== RpL10Ab – Large ribosomal subunit protein uL1, Drosophila melanogaster ==

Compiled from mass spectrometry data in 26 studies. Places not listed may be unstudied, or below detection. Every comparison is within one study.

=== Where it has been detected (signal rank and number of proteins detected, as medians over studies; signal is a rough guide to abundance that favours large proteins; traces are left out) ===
• embryo; rank 57 of 1600 (1 study)
• S2 cells; rank 77 of 1400 (1 study)
• S2 cells (Drosophila melanogaster with Cricket paralysis virus); rank 84 of 1400 (1 study)
• prepupa; rank 200 of 6900 (1 study)
• S2R+ cells; rank 170 of 4200 (1 study)
• male accessory gland; rank 140 of 1500 (1 study)
• testis; rank 280 of 5700 (1 study)
• trachea; rank 100 of 700 (1 study)
• flight muscle; rank 200 of 2200 (1 study)
• whole body; rank 250 of 3100 (3 studies, 160 to 870)
• head; rank 310 of 4600 (4 studies, 180 to 760)
• larva; rank 340 of 5100 (2 studies, 260 to 420)
• midgut; rank 230 of 1400 (3 studies, 170 to 240)
• female reproductive tract; rank 380 of 1700 (1 study)
• preblastoderm embryo extract; rank 860 of 2500 (1 study)

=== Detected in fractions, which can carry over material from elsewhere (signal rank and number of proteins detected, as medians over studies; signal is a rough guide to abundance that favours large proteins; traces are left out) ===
• L2-4 cells, chromatin; rank 10 of 3400 (1 study)
• L2-4 cells, cytoplasm; rank 35 of 3300 (1 study)
• L2-4 cells, soluble nuclear extract; rank 48 of 3800 (1 study)
• L2-4 cells, membranes; rank 56 of 3900 (1 study)
• embryo, nucleus; rank 57 of 3600 (1 study)
• S2 cells, lipid droplets; rank 68 of 4100 (1 study)
• Kc167 cells, nucleus; rank 75 of 3600 (1 study)
• L2-4 cells, final pellet; rank 110 of 3300 (1 study)
• ovarian somatic cells, chromatin; rank 64 of 690 (1 study)
• brain, mitochondria; rank 390 of 2000 (1 study)
• embryo, nuclear matrix; rank 340 of 1300 (1 study)

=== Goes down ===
• Lsp2 knockdown vs control, in Drosophila melanogaster prepupae: 1.7x (n=6)

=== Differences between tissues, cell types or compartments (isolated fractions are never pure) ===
• jump muscle vs flight muscle, in Drosophila melanogaster: 1.8x lower (n=2)